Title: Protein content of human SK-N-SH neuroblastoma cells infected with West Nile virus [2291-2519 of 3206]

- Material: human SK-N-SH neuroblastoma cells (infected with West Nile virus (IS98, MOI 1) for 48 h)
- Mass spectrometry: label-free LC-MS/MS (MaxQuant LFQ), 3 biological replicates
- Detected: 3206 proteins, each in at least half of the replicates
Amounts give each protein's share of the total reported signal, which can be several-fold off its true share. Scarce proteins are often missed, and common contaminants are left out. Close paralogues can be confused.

E3 ubiquitin-protein ligase BRE1B (RNF40) [O75150]: 22 ppm; Haloacid dehalogenase-like hydrolase domain-containing protein 2 (HDHD2) [Q9H0R4]: 22 ppm; SOSS complex subunit C (INIP) [Q9NRY2]: 22 ppm; Centromere/kinetochore protein zw10 homolog (ZW10) [O43264]: 22 ppm; Protein RUFY3 (RUFY3) [Q7L099]: 22 ppm; NudC domain-containing protein 2 (NUDCD2) [Q8WVJ2]: 22 ppm; 2'-5'-oligoadenylate synthase 3 (OAS3) [Q9Y6K5]: 22 ppm; Transcriptional activator protein Pur-alpha (PURA) [Q00577]: 22 ppm; General transcription factor 3C polypeptide 2 (GTF3C2) [Q8WUA4]: 22 ppm.
Putative E3 ubiquitin-protein ligase UBR7 (UBR7) [Q8N806]: 22 ppm; Ribosome biogenesis protein BMS1 homolog (BMS1) [Q14692]: 22 ppm; Pre-mRNA-splicing factor SYF1 (XAB2) [Q9HCS7]: 22 ppm; Cytochrome c oxidase subunit NDUFA4 (NDUFA4) [O00483]: 22 ppm; COMM domain-containing protein 3 (COMMD3) [Q9UBI1]: 22 ppm; Transport and Golgi organization protein 1 homolog (MIA3) [Q5JRA6]: 22 ppm; Mitochondrial intermembrane space import and assembly protein 40 (CHCHD4) [Q8N4Q1]: 22 ppm; GPI-anchor transamidase component PIGS (PIGS) [Q96S52]: 22 ppm; U6 snRNA-associated Sm-like protein LSm1 (LSM1) [O15116]: 22 ppm.
Translation initiation factor eIF2B subunit beta (EIF2B2) [P49770]: 22 ppm; 3-beta-hydroxysteroid-Delta(8),Delta(7)-isomerase (EBP) [Q15125]: 22 ppm; Aladin (AAAS) [Q9NRG9]: 22 ppm; Small ribosomal subunit protein uS10m (MRPS10) [P82664]: 22 ppm; Signal recognition particle 19 kDa protein (SRP19) [P09132]: 21 ppm; Syntaxin-binding protein 3 (STXBP3) [O00186]: 21 ppm; Lysosome-associated membrane glycoprotein 2 (LAMP2) [P13473]: 21 ppm; Trans-Golgi network integral membrane protein 2 (TGOLN2) [O43493]: 21 ppm; E3 ubiquitin-protein ligase RING1 (RING1) [Q06587]: 21 ppm.
Telomeric repeat-binding factor 2-interacting protein 1 (TERF2IP) [Q9NYB0]: 21 ppm; Adipose-secreted signaling protein (ADISSP) [Q9GZN8]: 21 ppm; Metal cation symporter ZIP14 (SLC39A14) [Q15043]: 21 ppm; Na(+)/H(+) exchange regulatory cofactor NHE-RF2 (NHERF2) [Q15599]: 21 ppm; Glycerol-3-phosphate phosphatase (PGP) [A6NDG6]: 21 ppm; Golgin subfamily A member 2 (GOLGA2) [Q08379]: 21 ppm; ADP-ribosylhydrolase ARH3 (ADPRS) [Q9NX46]: 21 ppm; Splicing factor 45 (RBM17) [Q96I25]: 21 ppm; ELKS/Rab6-interacting/CAST family member 1 (ERC1) [Q8IUD2]: 21 ppm.
Pro-neuropeptide Y (NPY) [P01303]: 21 ppm; DDB1- and CUL4-associated factor 13 (DCAF13) [Q9NV06]: 21 ppm; Death domain-associated protein 6 (DAXX) [Q9UER7]: 21 ppm; COP9 signalosome complex subunit 7b (COPS7B) [Q9H9Q2]: 21 ppm; 5'-nucleotidase domain-containing protein 2 (NT5DC2) [Q9H857]: 21 ppm; SWI/SNF-related matrix-associated actin-dependent regulator of chromatin subfamily D member 2 (SMARCD2) [Q92925]: 21 ppm; Dedicator of cytokinesis protein 11 (DOCK11) [Q5JSL3]: 21 ppm; Transmembrane protein 263 (TMEM263) [Q8WUH6]: 21 ppm; FK506-binding protein 15 (FKBP15) [Q5T1M5]: 21 ppm.
Glucosamine 6-phosphate N-acetyltransferase (GNPNAT1) [Q96EK6]: 21 ppm; Carbonyl reductase [NADPH] 3 (CBR3) [O75828]: 21 ppm; Superkiller complex protein 2 (SKIC2) [Q15477]: 21 ppm; MMS19 nucleotide excision repair protein homolog (MMS19) [Q96T76]: 21 ppm; Lymphokine-activated killer T-cell-originated protein kinase (PBK) [Q96KB5]: 21 ppm; High mobility group nucleosome-binding domain-containing protein 4 (HMGN4) [O00479]: 21 ppm; Pre-mRNA-splicing factor ISY1 homolog (ISY1) [Q9ULR0]: 21 ppm; Sepiapterin reductase (SPR) [P35270]: 21 ppm; Peptidyl-prolyl cis-trans isomerase FKBP14 (FKBP14) [Q9NWM8]: 21 ppm.
Tensin-3 (TNS3) [Q68CZ2]: 21 ppm; Probable ATP-dependent RNA helicase DDX47 (DDX47) [Q9H0S4]: 21 ppm; RNA-binding protein NOB1 (NOB1) [Q9ULX3]: 21 ppm; Dynactin subunit 4 (DCTN4) [Q9UJW0]: 20 ppm; Translocator protein (TSPO) [P30536]: 20 ppm; Peroxisomal membrane protein 11B (PEX11B) [O96011]: 20 ppm; Tyrosine-protein phosphatase non-receptor type 23 (PTPN23) [Q9H3S7]: 20 ppm; Exosome complex component RRP42 (EXOSC7) [Q15024]: 20 ppm; Protein O-glucosyltransferase 1 (POGLUT1) [Q8NBL1]: 20 ppm.
COP9 signalosome complex subunit 7a (COPS7A) [Q9UBW8]: 20 ppm; HEAT repeat-containing protein 1 (HEATR1) [Q9H583]: 20 ppm; Thiol S-methyltransferase TMT1A (TMT1A) [Q9H8H3]: 20 ppm; NHL repeat-containing protein 2 (NHLRC2) [Q8NBF2]: 20 ppm; Mitochondrial fission factor (MFF) [Q9GZY8]: 20 ppm; Endoplasmic reticulum aminopeptidase 2 (ERAP2) [Q6P179]: 20 ppm; Serine/threonine-protein phosphatase 2A 56 kDa regulatory subunit epsilon isoform (PPP2R5E) [Q16537]: 20 ppm; Contactin-1 (CNTN1) [Q12860]: 20 ppm; Vesicle-associated membrane protein 7 (VAMP7) [P51809]: 20 ppm.
Thiosulfate sulfurtransferase (TST) [Q16762]: 20 ppm; Exosome complex component CSL4 (EXOSC1) [Q9Y3B2]: 20 ppm; Regulation of nuclear pre-mRNA domain-containing protein 1A (RPRD1A) [Q96P16]: 20 ppm; CCR4-NOT transcription complex subunit 1 (CNOT1) [A5YKK6]: 20 ppm; Vacuolar protein-sorting-associated protein 25 (VPS25) [Q9BRG1]: 20 ppm; Striatin-4 (STRN4) [Q9NRL3]: 20 ppm; Alanine--tRNA ligase, mitochondrial (AARS2) [Q5JTZ9]: 20 ppm; Peptidyl-prolyl cis-trans isomerase NIMA-interacting 4 (PIN4) [Q9Y237]: 20 ppm; Kanadaptin (SLC4A1AP) [Q9BWU0]: 20 ppm.
Methylcrotonoyl-CoA carboxylase subunit alpha, mitochondrial (MCCC1) [Q96RQ3]: 20 ppm; SR-related and CTD-associated factor 4 (SCAF4) [O95104]: 20 ppm; P2X purinoceptor 6 (P2RX6) [O15547]: 20 ppm; ATP-dependent zinc metalloprotease YME1L1 (YME1L1) [Q96TA2]: 20 ppm; Protein sel-1 homolog 1 (SEL1L) [Q9UBV2]: 20 ppm; Zinc finger C3HC-type protein 1 (ZC3HC1) [Q86WB0]: 20 ppm; Elongator complex protein 2 (ELP2) [Q6IA86]: 20 ppm; V-type proton ATPase subunit F (ATP6V1F) [Q16864]: 20 ppm; Exportin-T (XPOT) [O43592]: 20 ppm.
cAMP-regulated phosphoprotein 19 (ARPP19) [P56211]: 20 ppm; Acyl-CoA 6-desaturase (FADS2) [O95864]: 20 ppm; ELAV-like protein 3 (ELAVL3) [Q14576]: 20 ppm; Nuclear factor NF-kappa-B p105 subunit (NFKB1) [P19838]: 20 ppm; UBX domain-containing protein 7 (UBXN7) [O94888]: 19 ppm; Zinc finger CCHC domain-containing protein 8 (ZCCHC8) [Q6NZY4]: 19 ppm; U3 small nucleolar RNA-associated protein 4 homolog (UTP4) [Q969X6]: 19 ppm; DDRGK domain-containing protein 1 (DDRGK1) [Q96HY6]: 19 ppm; Phosphatidylinositol 4-kinase type 2-alpha (PI4K2A) [Q9BTU6]: 19 ppm.
Proline-rich AKT1 substrate 1 (AKT1S1) [Q96B36]: 19 ppm; UDP-N-acetylglucosamine--peptide N-acetylglucosaminyltransferase 110 kDa subunit (OGT) [O15294]: 19 ppm; Ubiquitin-conjugating enzyme E2 Q1 (UBE2Q1) [Q7Z7E8]: 19 ppm; Succinate dehydrogenase cytochrome b560 subunit, mitochondrial (SDHC) [Q99643]: 19 ppm; U2 snRNP-associated SURP motif-containing protein (U2SURP) [O15042]: 19 ppm; Rho GTPase-activating protein 17 (ARHGAP17) [Q68EM7]: 19 ppm; ER membrane protein complex subunit 10 (EMC10) [Q5UCC4]: 19 ppm; Cytochrome c oxidase assembly factor 4 homolog, mitochondrial (COA4) [Q9NYJ1]: 19 ppm; Death-inducer obliterator 1 (DIDO1) [Q9BTC0]: 19 ppm.
MICOS complex subunit MIC26 (APOO) [Q9BUR5]: 19 ppm; FAS-associated factor 1 (FAF1) [Q9UNN5]: 19 ppm; Matrix-remodeling-associated protein 7 (MXRA7) [P84157]: 19 ppm; Parafibromin (CDC73) [Q6P1J9]: 19 ppm; Myeloid-associated differentiation marker (MYADM) [Q96S97]: 19 ppm; Proteasome assembly chaperone 1 (PSMG1) [O95456]: 19 ppm; B-cell receptor-associated protein 29 (BCAP29) [Q9UHQ4]: 19 ppm; Ubiquitin-conjugating enzyme E2 G2 (UBE2G2) [P60604]: 19 ppm; Pogo transposable element with ZNF domain (POGZ) [Q7Z3K3]: 19 ppm.
Plasminogen activator inhibitor 1 (SERPINE1) [P05121]: 19 ppm; Zinc finger protein 428 (ZNF428) [Q96B54]: 19 ppm; Proteasome adapter and scaffold protein ECM29 (ECPAS) [Q5VYK3]: 19 ppm; Large ribosomal subunit protein mL40 (MRPL40) [Q9NQ50]: 19 ppm; Translation initiation factor eIF2B subunit epsilon (EIF2B5) [Q13144]: 19 ppm; N(6)-adenosine-methyltransferase catalytic subunit METTL3 (METTL3) [Q86U44]: 19 ppm; Suppressor of SWI4 1 homolog (PPAN) [Q9NQ55]: 19 ppm; Endonuclease G, mitochondrial (ENDOG) [Q14249]: 19 ppm; Sorting nexin-5 (SNX5) [Q9Y5X3]: 19 ppm.
Chitinase domain-containing protein 1 (CHID1) [Q9BWS9]: 19 ppm; Oxysterol-binding protein 1 (OSBP) [P22059]: 19 ppm; RNA binding motif protein, X-linked-like-1 (RBMXL1) [Q96E39]: 19 ppm; Nucleolar protein 9 (NOP9) [Q86U38]: 19 ppm; Protein Hook homolog 3 (HOOK3) [Q86VS8]: 18 ppm; Epidermal growth factor receptor substrate 15-like 1 (EPS15L1) [Q9UBC2]: 18 ppm; Acyl-coenzyme A diphosphatase NUDT19 (NUDT19) [A8MXV4]: 18 ppm; Collagen alpha-1(VI) chain (COL6A1) [P12109]: 18 ppm; FAD synthase (FLAD1) [Q8NFF5]: 18 ppm.
Endoplasmic reticulum aminopeptidase 1 (ERAP1) [Q9NZ08]: 18 ppm; FLYWCH family member 2 (FLYWCH2) [Q96CP2]: 18 ppm; CDKN2A-interacting protein (CDKN2AIP) [Q9NXV6]: 18 ppm; Ras-related protein Rab-13 (RAB13) [P51153]: 18 ppm; Interferon regulatory factor 2-binding protein 1 (IRF2BP1) [Q8IU81]: 18 ppm; Syntenin-1 (SDCBP) [O00560]: 18 ppm; TBC1 domain family member 5 (TBC1D5) [Q92609]: 18 ppm; Signal transducing adapter molecule 1 (STAM) [Q92783]: 18 ppm; Ras GTPase-activating-like protein IQGAP3 (IQGAP3) [Q86VI3]: 18 ppm.
La-related protein 4 (LARP4) [Q71RC2]: 18 ppm; DNA-directed RNA polymerase II subunit RPB7 (POLR2G) [P62487]: 18 ppm; Ubiquitin carboxyl-terminal hydrolase isozyme L3 (UCHL3) [P15374]: 18 ppm; Small ribosomal subunit protein uS11m (MRPS11) [P82912]: 18 ppm; Aminopeptidase N (ANPEP) [P15144]: 18 ppm; Threonine--tRNA ligase, mitochondrial (TARS2) [Q9BW92]: 18 ppm; mRNA-decapping enzyme 1A (DCP1A) [Q9NPI6]: 18 ppm; Glutathione peroxidase 7 (GPX7) [Q96SL4]: 18 ppm; Dual specificity mitogen-activated protein kinase kinase 6 (MAP2K6) [P52564]: 18 ppm.
RNA polymerase-associated protein LEO1 (LEO1) [Q8WVC0]: 18 ppm; SH3 domain-containing kinase-binding protein 1 (SH3KBP1) [Q96B97]: 18 ppm; Endophilin-B2 (SH3GLB2) [Q9NR46]: 18 ppm; Mitochondrial potassium channel (CCDC51) [Q96ER9]: 18 ppm; Transcriptional coactivator YAP1 (YAP1) [P46937]: 18 ppm; Beta-centractin (ACTR1B) [P42025]: 18 ppm; A-kinase anchor protein 8 (AKAP8) [O43823]: 18 ppm; DDB1- and CUL4-associated factor 7 (DCAF7) [P61962]: 18 ppm; Sphingosine-1-phosphate lyase 1 (SGPL1) [O95470]: 18 ppm.
Integrator complex subunit 2 (INTS2) [Q9H0H0]: 18 ppm; Protein IWS1 homolog (IWS1) [Q96ST2]: 18 ppm; Bifunctional arginine demethylase and lysyl-hydroxylase JMJD6 (JMJD6) [Q6NYC1]: 18 ppm; Fibronectin type-III domain-containing protein 3A (FNDC3A) [Q9Y2H6]: 18 ppm; Serine hydrolase BPHL (BPHL) [Q86WA6]: 18 ppm; Membrane-bound acylglycerophosphatidylinositol O-acyltransferase MBOAT7 (MBOAT7) [Q96N66]: 17 ppm; Branched-chain-amino-acid aminotransferase, cytosolic (BCAT1) [P54687]: 17 ppm; Small ribosomal subunit protein uS14m (MRPS14) [O60783]: 17 ppm; U5 small nuclear ribonucleoprotein TSSC4 (TSSC4) [Q9Y5U2]: 17 ppm.
Axin interactor, dorsalization-associated protein (AIDA) [Q96BJ3]: 17 ppm; Carboxymethylenebutenolidase homolog (CMBL) [Q96DG6]: 17 ppm; Vacuolar protein sorting-associated protein 4A (VPS4A) [Q9UN37]: 17 ppm; Phosphorylated adapter RNA export protein (PHAX) [Q9H814]: 17 ppm; Replication factor C subunit 3 (RFC3) [P40938]: 17 ppm; Intraflagellar transport protein 25 homolog (IFT25) [Q9Y547]: 17 ppm; Dehydrogenase/reductase SDR family member 6 (BDH2) [Q9BUT1]: 17 ppm; Cytochrome c oxidase assembly factor 7 (COA7) [Q96BR5]: 17 ppm; RNA-binding protein 42 (RBM42) [Q9BTD8]: 17 ppm.
Vacuolar protein sorting-associated protein 28 homolog (VPS28) [Q9UK41]: 17 ppm; Protein RER1 (RER1) [O15258]: 17 ppm; Ubiquitin-associated domain-containing protein 2 (UBAC2) [Q8NBM4]: 17 ppm; Bcl-2-like protein 13 (BCL2L13) [Q9BXK5]: 17 ppm; NADH dehydrogenase [ubiquinone] 1 alpha subcomplex subunit 12 (NDUFA12) [Q9UI09]: 17 ppm; Guanine nucleotide-exchange factor SEC12 (PREB) [Q9HCU5]: 17 ppm; Proteasome subunit beta type-8 (PSMB8) [P28062]: 17 ppm; Condensin complex subunit 3 (NCAPG) [Q9BPX3]: 17 ppm; Damage-control phosphatase ARMT1 (ARMT1) [Q9H993]: 17 ppm.
Lipid scramblase CLPTM1L (CLPTM1L) [Q96KA5]: 17 ppm; Plasma membrane calcium-transporting ATPase 1 (ATP2B1) [P20020]: 17 ppm; Surfeit locus protein 4 (SURF4) [O15260]: 17 ppm; Protein FAM114A2 (FAM114A2) [Q9NRY5]: 17 ppm; Ribosomal RNA-processing protein 8 (RRP8) [O43159]: 17 ppm; Nuclear pore membrane glycoprotein 210 (NUP210) [Q8TEM1]: 17 ppm; NADH dehydrogenase [ubiquinone] 1 alpha subcomplex subunit 6 (NDUFA6) [P56556]: 17 ppm; Ras-related protein Rab-23 (RAB23) [Q9ULC3]: 17 ppm; Neuroguidin (NGDN) [Q8NEJ9]: 17 ppm.
Protein polybromo-1 (PBRM1) [Q86U86]: 17 ppm; Rab-like protein 6 (RABL6) [Q3YEC7]: 17 ppm; eEF1A lysine and N-terminal methyltransferase (METTL13) [Q8N6R0]: 17 ppm; 28S rRNA (uridine-N(3))-methyltransferase (SPOUT1) [Q5T280]: 17 ppm; Nucleoporin NUP188 (NUP188) [Q5SRE5]: 16 ppm; U3 small nucleolar RNA-associated protein NOL7 (NOL7) [Q9UMY1]: 16 ppm; Spermatid perinuclear RNA-binding protein (STRBP) [Q96SI9]: 16 ppm; Centrin-2 (CETN2) [P41208]: 16 ppm; Ganglioside GM2 activator (GM2A) [P17900]: 16 ppm.
Sorting nexin-9 (SNX9) [Q9Y5X1]: 16 ppm; Queuosine 5'-phosphate N-glycosylase/hydrolase (QNG1) [Q5T6V5]: 16 ppm; LEM domain-containing protein 2 (LEMD2) [Q8NC56]: 16 ppm; U3 small nucleolar RNA-associated protein 15 homolog (UTP15) [Q8TED0]: 16 ppm; Ubiquitin-like-conjugating enzyme ATG3 (ATG3) [Q9NT62]: 16 ppm; Adenylate kinase 4, mitochondrial (AK4) [P27144]: 16 ppm; Nucleolar protein 3 (NOL3) [O60936]: 16 ppm; Frataxin, mitochondrial (FXN) [Q16595]: 16 ppm; Proteasome inhibitor PI31 subunit (PSMF1) [Q92530]: 16 ppm.
DNA-directed RNA polymerase II subunit RPB9 (POLR2I) [P36954]: 16 ppm; Cytoplasmic aconitate hydratase (ACO1) [P21399]: 16 ppm; Ubiquitin-like protein 4A (UBL4A) [P11441]: 16 ppm; NADH dehydrogenase [ubiquinone] flavoprotein 3, mitochondrial (NDUFV3) [P56181]: 16 ppm; Protein YIF1A (YIF1A) [O95070]: 16 ppm; Transmembrane emp24 domain-containing protein 4 (TMED4) [Q7Z7H5]: 16 ppm; Nicotinate-nucleotide pyrophosphorylase [carboxylating] (QPRT) [Q15274]: 16 ppm; DnaJ homolog subfamily A member 3, mitochondrial (DNAJA3) [Q96EY1]: 16 ppm; Ribosome-recycling factor, mitochondrial (MRRF) [Q96E11]: 16 ppm.
Slit homolog 2 protein (SLIT2) [O94813]: 16 ppm; Nucleolar complex protein 4 homolog (NOC4L) [Q9BVI4]: 16 ppm; Phosphoribosyl pyrophosphate synthase-associated protein 1 (PRPSAP1) [Q14558]: 16 ppm; Protein C10 (C12orf57) [Q99622]: 16 ppm.